== Drosophila melanogaster Pur-alpha Purine-rich binding protein-alpha, isoform B ==

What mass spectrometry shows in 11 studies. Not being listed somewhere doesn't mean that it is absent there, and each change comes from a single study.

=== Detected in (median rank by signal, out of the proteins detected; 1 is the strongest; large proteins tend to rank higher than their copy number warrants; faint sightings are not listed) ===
head  no. 680 of 5300 (3 studies, 660 to 910)
whole body  no. 1400 of 4300 (2 studies, 430 to 2300)
larva  no. 2300 of 5000 (1 study)
prepupa  no. 3800 of 6900 (1 study)
testis  no. 3500 of 5700 (1 study)

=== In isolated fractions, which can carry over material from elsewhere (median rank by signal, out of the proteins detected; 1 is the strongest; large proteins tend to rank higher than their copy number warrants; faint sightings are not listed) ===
brain, mitochondria  no. 270 of 2000 (1 study)

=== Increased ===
fat body of third instar Drosophila melanogaster larvae; POLγ exonuclease-deficient mtDNA mutator vs tamas wild-type control: 2.3-fold (n=4)
indirect flight muscles of adult Drosophila melanogaster; salm knockdown vs wild type: 2.4-fold (n=2)
whole third instar Drosophila melanogaster larvae; POLγ exonuclease-deficient mtDNA mutator vs tamas wild-type control: 1.7-fold (n=4)

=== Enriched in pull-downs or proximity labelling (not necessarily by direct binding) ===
anti-FLAG pull-downs from Drosophila melanogaster ovaries; H2A.Z-FlagHA pull-down vs control pull-down: quantified only in H2A.Z bait (n=3)
nucleic acid affinity pull-downs from lysates of Drosophila melanogaster S2 cells; poly(I:C) vs poly(C): 2.6-fold (n=4)

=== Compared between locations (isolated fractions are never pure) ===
Drosophila melanogaster; jump muscle vs flight muscle: 2.6-fold higher (n=2)